Title: Liver cationic metabolites in Nnmt-knockout BALB/c mice bearing 4T1 breast tumours versus sham

Female BALB/c mice lacking nicotinamide N-methyltransferase (NNMT) were implanted with 4T1 mammary carcinoma cells or sham-operated, and livers were collected after 14 days. NNMT normally methylates nicotinamide with S-adenosylmethionine and is induced in the liver by distant tumours. Cationic polar metabolites were measured by liquid chromatography with high-resolution mass spectrometry.

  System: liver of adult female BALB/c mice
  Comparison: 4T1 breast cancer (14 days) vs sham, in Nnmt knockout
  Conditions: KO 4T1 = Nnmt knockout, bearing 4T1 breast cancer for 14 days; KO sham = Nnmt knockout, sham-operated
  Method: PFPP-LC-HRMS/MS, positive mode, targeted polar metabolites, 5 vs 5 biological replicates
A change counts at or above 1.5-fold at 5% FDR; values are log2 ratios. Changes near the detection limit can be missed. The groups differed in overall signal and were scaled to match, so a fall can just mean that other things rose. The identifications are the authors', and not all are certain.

Of 82 compounds compared, 10 were higher and 5 lower in “KO 4T1” than in “KO sham”.

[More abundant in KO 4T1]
  Deoxycytidine; +4.1, 5/5 agree
  Pyridoxamine; +3.9, 5/5 agree
  Histamine; +2.8, 4/5 agree
  Cytidine; +1.6, 5/5 agree
  Cysteine; +1.0, 5/5 agree
  Phosphoethanolamine; +0.8, 5/5 agree
  Pyridoxal; +0.8, 5/5 agree
  Aspartic acid; +0.6, 5/5 agree
  Arginine; +0.6, 5/5 agree
  Phenylalanine; +0.6, 5/5 agree

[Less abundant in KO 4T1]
  S-Adenosylhomocysteine; -1.3, 5/5 agree
  N-Formylkynurenine; -1.2, 5/5 agree
  NAD+; -1.0, 5/5 agree
  NMN; -0.8, 5/5 agree
  gamma-Glutamyl lactone; -0.7, 5/5 agree

Deoxycytidine and cytidine rise strongly in tumour-bearing knockout livers, as does the vitamin B6 form pyridoxamine, with pyridoxal rising more modestly. NAD+, NMN and S-adenosylhomocysteine fall despite the absence of NNMT.